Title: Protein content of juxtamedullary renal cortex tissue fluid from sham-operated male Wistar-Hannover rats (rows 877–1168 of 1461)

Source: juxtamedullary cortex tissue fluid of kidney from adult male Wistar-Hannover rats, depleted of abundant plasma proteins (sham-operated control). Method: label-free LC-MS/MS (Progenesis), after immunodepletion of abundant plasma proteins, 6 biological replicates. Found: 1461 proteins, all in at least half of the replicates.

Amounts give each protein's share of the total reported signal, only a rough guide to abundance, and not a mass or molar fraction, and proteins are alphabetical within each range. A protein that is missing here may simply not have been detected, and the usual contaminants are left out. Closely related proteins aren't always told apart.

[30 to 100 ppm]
gene,name
Acad8,Protein Acad8
Acsf2,"Medium-chain acyl-CoA ligase ACSF2, mitochondrial"
Acsl1,Long-chain-fatty-acid--CoA ligase 1
Adsl,Adenylosuccinate lyase (Predicted) (Protein Adsl)
Aebp1,Adipocyte enhancer-binding protein 1
Ahcyl1,S-adenosylhomocysteine hydrolase-like protein 1
Amdhd2,N-acetylglucosamine-6-phosphate deacetylase
Ang,"Angiogenin ribonuclease 1 (Protein Ang) (Ribonuclease, RNase A family 4, isoform CRA_a)"
Anks4b,Protein Anks4b
Arcn1,Coatomer subunit delta
Arl3,ADP-ribosylation factor-like protein 3
Asmtl,Protein Asmtl
Banf1,Barrier-to-autointegration factor
Btf3,"Basic transcription factor 3 (Protein Btf3) (RCG44623, isoform CRA_b)"
Capn1,Calpain-1 catalytic subunit
Capn2,Calpain-2 catalytic subunit
Ccdc58,"Coiled-coil domain containing 58 (Predicted), isoform CRA_c (Protein Ccdc58)"
Cct4,T-complex protein 1 subunit delta
Cd2ap,CD2-associated protein
Ces1c,Carboxylesterase 1C
Ces2g,Protein Ces2g (Similar to 2210023G05Rik protein (Predicted))
Cfl2,"Cofilin 2, muscle (Predicted), isoform CRA_b (Protein Cfl2)"
Cope,Protein Cope
Copg1,Coatomer subunit gamma-1
Cops2,COP9 signalosome complex subunit 2
Cops3,COP9 signalosome complex subunit 3
Cops7a,Protein Cops7a
Copz1,"Coatomer protein complex, subunit zeta 1 (Predicted) (Protein Copz1)"
Cryab,Alpha-crystallin B chain
Ctsz,Cathepsin Z
Cubn,Cubilin
Cygb,Cytoglobin
Ddx1,ATP-dependent RNA helicase DDX1
Dpp4,Dipeptidyl peptidase 4
Dynll2,"Dynein light chain 2, cytoplasmic"
Eif2a,"Eukaryotic translation initiation factor 2 subunit 1 (Eukaryotic translation initiation factor 2A, isoform CRA_a)"
Eif3c,Eukaryotic translation initiation factor 3 subunit C
Eif3j,Eukaryotic translation initiation factor 3 subunit J
Eif3l,Eukaryotic translation initiation factor 3 subunit L
Eif4a1,"Eukaryotic translation initiation factor 4A1 (Eukaryotic translation initiation factor 4A1, isoform CRA_c) (Protein Eif4a1)"
Eif5,Eukaryotic translation initiation factor 5
Eno2,Gamma-enolase
Enoph1,Enolase-phosphatase E1
Enpp5,Ectonucleotide pyrophosphatase/phosphodiesterase family member 5
Epb41l1,Band 4.1-like protein 1
Erap1,Endoplasmic reticulum aminopeptidase 1
Erh,Protein Erh
Fam49b,"Fam49b protein (Protein Fam49b) (Similar to 0910001A06Rik protein (Predicted), isoform CRA_a)"
Fasn,Fatty acid synthase
Fdps,Farnesyl pyrophosphate synthase
Fhit,Bis(5'-adenosyl)-triphosphatase
Fkbp1a,Peptidyl-prolyl cis-trans isomerase FKBP1A
Fkbp2,Peptidyl-prolyl cis-trans isomerase
Fth1,Ferritin
G3bp2,"GTPase activating protein (SH3 domain) binding protein 2 (Protein G3bp2) (Similar to RNA-binding protein isoform G3BP-2a, isoform CRA_b)"
Galns,N-acetylgalactosamine-6-sulfatase
Gars1,Glycine--tRNA ligase
Gbp2,Guanylate-binding protein 2
Gipc2,PDZ domain-containing protein GIPC2
Grsf1,Protein Grsf1
H6pd,"Hexose-6-phosphate dehydrogenase (Glucose 1-dehydrogenase) (Predicted), isoform CRA_b (Protein H6pd)"
Hmgcs2,"Hydroxymethylglutaryl-CoA synthase, mitochondrial"
Hspa12a,"Heat shock 70kDa protein 12A (Predicted), isoform CRA_a (Protein Hspa12a)"
Hsph1,Heat shock protein 105 kDa
Hyou1,Hypoxia up-regulated protein 1
Idh3B,"Isocitrate dehydrogenase [NAD] subunit beta, mitochondrial"
Ilf2,Interleukin enhancer-binding factor 2
Ilf3,Interleukin enhancer-binding factor 3
Inpp1,Inositol polyphosphate-1-phosphatase (Protein Inpp1) (RCG22563)
Itih2,Protein Itih2
Kif5b,Kinesin-1 heavy chain
Kpna4,Importin subunit alpha
Lama1,"Laminin, alpha 1 (Protein Lama1)"
Lamp1,Lysosome-associated membrane glycoprotein 1
Lancl1,Glutathione S-transferase LANCL1
Lgals3bp,Galectin-3-binding protein
Lmnb2,Protein Lmnb2
LOC100911365,"Parkinson disease 7 domain containing 1 (Predicted), isoform CRA_a (Protein LOC100911365)"
LOC100912618,Protein LOC100912618
Lsm2,"LSM2 homolog, U6 small nuclear RNA associated"
Magoh,Protein mago nashi homolog
Me3,Malic enzyme
Metap1,Methionine aminopeptidase (EC 3.4.11.18)
Mettl26,Methyltransferase-like 26
Mgam,Protein Mgam
Mgll,Monoglyceride lipase
Msi2,Protein Msi2
Mycbp,Protein Mycbp (RCG31143)
Myo6,Protein Myo6
Naa38,"LSM8 homolog, U6 small nuclear RNA associated (S. cerevisiae) (LSM8 homolog, U6 small nuclear RNA associated (S. cerevisiae) (Predicted)) (Protein Naa38)"
Nap1l4,Nucleosome assembly protein 1-like 4
Nono,Non-POU domain-containing octamer-binding protein
Nqo2,Ribosyldihydronicotinamide dehydrogenase [quinone]
Nudt21,Cleavage and polyadenylation specificity factor subunit 5
Oxnad1,"Oxidoreductase NAD-binding domain containing 1 (Predicted), isoform CRA_b (Protein Oxnad1)"
P81827,Urinary protein 1
Pcmt1,Protein-L-isoaspartate(D-aspartate) O-methyltransferase
Pdlim5,PDZ and LIM domain protein 5
Pea15,Astrocytic phosphoprotein PEA-15
Pgm2,Phosphoglucomutase 1 (Predicted) (Protein Pgm2)
Phgdh,D-3-phosphoglycerate dehydrogenase
Phyh,"Phytanoyl-CoA dioxygenase, peroxisomal"
Pkm,Pyruvate kinase PKM
Plcb1,"1-phosphatidylinositol 4,5-bisphosphate phosphodiesterase beta-1"
Plin3,Protein Plin3
Ppp1r7,Protein phosphatase 1 regulatory subunit 7
Psmd11,26S proteasome non-ATPase regulatory subunit 11
Psmd13,26S proteasome non-ATPase regulatory subunit 13
Psmd14,"Proteasome (Prosome, macropain) 26S subunit, non-ATPase, 14 (Protein Psmd14) (Psmd14 protein) (RCG26455, isoform CRA_b)"
Psmd2,26S proteasome non-ATPase regulatory subunit 2
Psmd3,"Proteasome (Prosome, macropain) 26S subunit, non-ATPase, 3 (Proteasome (Prosome, macropain) 26S subunit, non-ATPase, 3, isoform CRA_b) (Protein Psmd3)"
Puf60,Poly(U)-binding-splicing factor PUF60
Rab21,Ras-related protein Rab-21
Rap1b,Ras-related protein Rap-1b
RGD1304704,LRRGT00192 (Protein RGD1304704)
Rpl11,Large ribosomal subunit protein uL5
Rpl4,Large ribosomal subunit protein uL4
Rps2,40S ribosomal protein S2
Rps5,"Ribosomal protein S5, isoform CRA_b (Rps5 protein) (Uncharacterized protein)"
Sat2,"Sodium-coupled neutral amino acid transporter 2 (Spermidine/spermine N1-acetyl transferase 2 (Predicted), isoform CRA_a)"
Sephs1,"Protein Sephs1 (Selenophosphate synthetase 1, isoform CRA_a)"
Septin11,Septin-11
Serpina3k,Serine protease inhibitor A3K
Siae,Sialate O-acetylesterase
Smarcc2,Protein Smarcc2
Snrpe,Protein LOC100361838
Snx12,Protein Snx12
Snx6,Protein Snx6 (Sorting nexin 6) (Sorting nexin 6 (Predicted))
Swap70,"Protein Swap70 (SWAP complex protein (Predicted), isoform CRA_b)"
Tars1,"Threonine--tRNA ligase 1, cytoplasmic"
Tmpo,"Lamina-associated polypeptide 2, isoform beta"
Tmsb10,Thymosin beta-10
Tns1,Protein Tns1
Tpd52l2,Tumor protein D54
Tsta3,"Protein Tsta3 (Tissue specific transplantation antigen P35B (Predicted), isoform CRA_a)"
Ttr,Transthyretin
Ube2i,SUMO-conjugating enzyme UBC9
Ube2k,"Huntingtin interacting protein 2 (Predicted), isoform CRA_a (Protein Ube2k)"
Uchl3,Ubiquitin carboxyl-terminal hydrolase isozyme L3
Vars1,Valine--tRNA ligase
Vnn1,Protein Vnn1 (Vanin 1)
Vps29,Vacuolar protein sorting-associated protein 29
Vta1,Protein Vta1 (Vps20-associated 1 homolog (S. cerevisiae))
Xpo1,Exportin-1

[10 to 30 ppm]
symbol,description
Aars1,"Alanine--tRNA ligase, cytoplasmic"
Acad9,"Complex I assembly factor ACAD9, mitochondrial"
Acsm5,"Acyl-coenzyme A synthetase ACSM5, mitochondrial"
Actr1a,Alpha-centractin
Adi1,Acireductone dioxygenase
Afdn,Afadin
Apcs,Serum amyloid P-component
Apoa4,Apolipoprotein A-IV
Arg2,"Arginase-2, mitochondrial"
Atp1b1,Sodium/potassium-transporting ATPase subunit beta-1
Atp6v1c2,V-type proton ATPase subunit C 2
Bub3,Protein Bub3
Bzw1,eIF5-mimic protein 2
Bzw2,eIF5-mimic protein 1
C4,Complement C4
Cab39,"Calcium binding protein 39 (Predicted), isoform CRA_a (Protein Cab39)"
Capg,Macrophage-capping protein
Cbx1,"Protein Cbx1 (RCG35120, isoform CRA_a)"
Celf1,CUGBP Elav-like family member 1
Chkb,Choline/ethanolamine kinase
Cltb,Clathrin light chain B
Cltrn,Collectrin
Cnn2,Protein Cnn2
Cops8,COP9 signalosome complex subunit 8
Ctbs,Di-N-acetylchitobiase
Cyp4a2/Cyp4a14,Cytochrome P450 4A2
Czib,CXXC motif containing zinc binding protein
Dag1,Protein Dag1
Dctn1,Dynactin subunit 1
Dhx9,DEAH (Asp-Glu-Ala-His) box polypeptide 9 (Predicted) (Protein Dhx9)
Eif2s2,"Eukaryotic translation initiation factor 2, subunit 2 (Beta) (Eukaryotic translation initiation factor 2, subunit 2 (Beta), isoform CRA_a) (Protein Eif2s2)"
Eif3f,"Eukaryotic translation initiation factor 3, subunit 5 (Epsilon) (Predicted), isoform CRA_a (Protein Eif3f)"
Eif4e,Eukaryotic translation initiation factor 4E
Eif5b,Eukaryotic translation initiation factor 5B
Emilin1,"Elastin microfibril interfacer 1 (Predicted), isoform CRA_b (Protein Emilin1)"
Eno3,Beta-enolase
Etf1,Eukaryotic peptide chain release factor subunit 1
F9,Coagulation factor IX
Farsa,Phenylalanine--tRNA ligase alpha subunit
Fis1,Mitochondrial fission 1 protein
Gaa,Lysosomal alpha-glucosidase
Galt,Galactose-1-phosphate uridylyltransferase
Gfm1,"Elongation factor G, mitochondrial"
Ggact,Gamma-glutamylaminecyclotransferase
Gmppb,"GDP-mannose pyrophosphorylase B (Predicted), isoform CRA_a (Protein Gmppb)"
Gpx4,Phospholipid hydroperoxide glutathione peroxidase
Gstk1,Glutathione S-transferase kappa 1
Gstm7,Glutathione S-transferase Mu 7
H2aj,Histone H2A.J
H4c2,Histone H4
Hacl1,2-hydroxyacyl-CoA lyase 1
Hddc3,"HD domain containing 3 (Predicted), isoform CRA_b (Protein Hddc3)"
Hnrnph1,Heterogeneous nuclear ribonucleoprotein H
Hnrpll,Protein Hnrpll
Ipo5,Protein Ipo5
Isyna1,Inositol-3-phosphate synthase 1
Itih1,"Inter-alpha trypsin inhibitor, heavy chain 1 (Predicted), isoform CRA_a (Itih1 protein) (Protein Itih1)"
Keg1,Glycine N-acyltransferase-like protein Keg1
Khdrbs1,"KH domain-containing, RNA-binding, signal transduction-associated protein 1"
Kng1,Kininogen-1
Ktn1,Protein Ktn1
Lamtor2,"Protein Lamtor2 (RCG62440, isoform CRA_b)"
Lasp1,LIM and SH3 domain protein 1
Lmnb1,Lamin-B1
Lmo7,Protein Lmo7
LOC100911774,"Protein LOC100911774 (RCG53953, isoform CRA_a) (Tubulin folding cofactor B) (ZH14 protein)"
Lrpap1,Alpha-2-macroglobulin receptor-associated protein
Lsm7,"LSM7 homolog, U6 small nuclear RNA associated (S. cerevisiae) (Predicted), isoform CRA_d (Protein Lsm7)"
Lxn,Latexin
Manf,Mesencephalic astrocyte-derived neurotrophic factor
Map2k1,Dual specificity mitogen-activated protein kinase kinase 1
Mapk14,Mitogen-activated protein kinase 14
Mapk3,Mitogen-activated protein kinase 3
Mavs,Mitochondrial antiviral-signaling protein
Mcam,Cell surface glycoprotein MUC18
Mccc1,"Methylcrotonoyl-CoA carboxylase subunit alpha, mitochondrial"
Mccc2,"Methylcrotonoyl-CoA carboxylase beta chain, mitochondrial"
Mdp1,"Protein Mdp1 (Similar to magnesium-dependent phosphatase-1 (Predicted), isoform CRA_b)"
Mlec,Malectin
Mri1,Methylthioribose-1-phosphate isomerase
Ndrg2,Protein NDRG2
Nedd8,Ubiquitin-like protein NEDD8
Nid2,Nidogen-2
Npepl1,Aminopeptidase-like 1 (Predicted) (Protein Npepl1)
Npl,N-acetylneuraminate lyase
Ola1,Obg-like ATPase 1
Orm1,Alpha-1-acid glycoprotein
Oxsm,"3-oxoacyl-[acyl-carrier-protein] synthase, mitochondrial (EC 2.3.1.41)"
Oxsr1,Oxidative-stress responsive 1 (Predicted) (Protein Oxsr1)
P81828,Urinary protein 2
Pdlim1,PDZ and LIM domain protein 1
Pfdn6,"H2-K region expressed gene 2, rat orthologue (MHC class II region expressed gene KE2, isoform CRA_a) (Protein Pfdn6)"
Phykpl,Agxt2l2 protein (Protein LOC100910122)
Plaa,Phospholipase A-2-activating protein
Ppm1a,Protein phosphatase 1A
Ppp1cb,Serine/threonine-protein phosphatase PP1-beta catalytic subunit
Ppp1cc,Serine/threonine-protein phosphatase PP1-gamma catalytic subunit
Ppp5c,Serine/threonine-protein phosphatase 5
Prkcsh,"Protein Prkcsh (Protein kinase C substrate 80K-H) (Protein kinase C substrate 80K-H (Predicted), isoform CRA_b)"
Psmd12,"Proteasome (Prosome, macropain) 26S subunit, non-ATPase, 12 (Protein Psmd12)"
Psmd6,"Proteasome (Prosome, macropain) 26S subunit, non-ATPase, 6 (Proteasome (Prosome, macropain) 26S subunit, non-ATPase, 6, isoform CRA_a) (Protein Psmd6)"
Pygb,"Glycogen phosphorylase, brain form"
Q63010,Liver carboxylesterase B-1
Ranbp1,Protein Ranbp1 (RCG36598)
Rcc1,"LOC682908 protein (Protein Rcc1) (RCG31301, isoform CRA_a)"
RGD1309922,Protein RGD1309922
RGD1562409,Protein LOC100911966
Rhoc,"Protein Rhoc (Ras homolog gene family, member C)"
Rlc-a/Myl12b,Myosin regulatory light chain RLC-A
Rpia,Protein Rpia (Ribose 5-phosphate isomerase A (Predicted))
Rpl10a,Large ribosomal subunit protein uL1
Rpl15,Large ribosomal subunit protein eL15
Rpl6,Large ribosomal subunit protein eL6
Rpl7,Large ribosomal subunit protein uL30
Rps8,Small ribosomal subunit protein eS8
S100a4,Protein S100-A4
Safb,Scaffold attachment factor B1
Scp2,Sterol carrier protein 2
Sec22b,Vesicle-trafficking protein SEC22b
Sec24c,LOC685144 protein (Protein Sec24c) (RCG41932)
Septin7,Septin-7
Serpinb1a,Leukocyte elastase inhibitor A
Sf3a1,"Protein Sf3a1 (Splicing factor 3a, subunit 1 (Predicted))"
Snx1,Sorting nexin-1
Snx2,Protein Snx2 (Sorting nexin 2)
Spp1,Osteopontin
Spp2,Secreted phosphoprotein 24
Srsf2,Serine/arginine-rich splicing factor 2
Stxbp2,Syntaxin-binding protein 2
Sult1b1,Sulfotransferase 1B1
Syap1,Protein Syap1 (Synapse associated protein 1)
Tbca,Tubulin-specific chaperone A
Thumpd1,Protein Thumpd1 (THUMP domain containing 1)
Timm9,Mitochondrial import inner membrane translocase subunit Tim9
Tomm70,Mitochondrial import receptor subunit TOM70
Tpm1,"Tropomyosin 1, alpha, isoform CRA_c (Tropomyosin alpha-1 chain)"
Tsc22d1,TSC22 domain family protein 1
Ttll12,Protein Ttll12
Tubb2a,Tubulin beta-2A chain
Uap1,Protein Uap1
Ube2v2,Ubiquitin-conjugating enzyme E2 variant 2
Ufc1,Ubiquitin-fold modifier-conjugating enzyme 1
Umps,"Protein Umps (Uridine monophosphate synthetase) (Uridine monophosphate synthetase, isoform CRA_a)"
Upp1,"Protein Upp1 (Uridine phosphorylase 1) (Uridine phosphorylase 1, isoform CRA_a)"
Vasp,Protein Vasp
Vps26a,Vacuolar protein sorting-associated protein 26A
Vtn,"Protein Vtn (Vitronectin) (Vitronectin, isoform CRA_b)"
Wars1,"Tryptophan--tRNA ligase, cytoplasmic"